## TG 18:1_42:6

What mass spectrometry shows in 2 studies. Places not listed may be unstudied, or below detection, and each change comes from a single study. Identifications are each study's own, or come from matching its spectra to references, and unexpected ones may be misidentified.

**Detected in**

liver (Mus musculus) | 1 study
liver tumor (Mus musculus) | 1 study

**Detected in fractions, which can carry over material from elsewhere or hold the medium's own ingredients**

SH-SY5Y cells, endolysosomes (Homo sapiens) | 1 study

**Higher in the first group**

high fat diet vs control diet, both PBS injected — liver of adult male C57BL/6N mice — 7.2× (n=4)
tumor vs adjacent liver, high fat diet with diethylnitrosamine — hepatocellular carcinoma tumor tissue of adult male C57BL/6N mice vs liver of adult male C57BL/6N mice — 3.4× (n=4)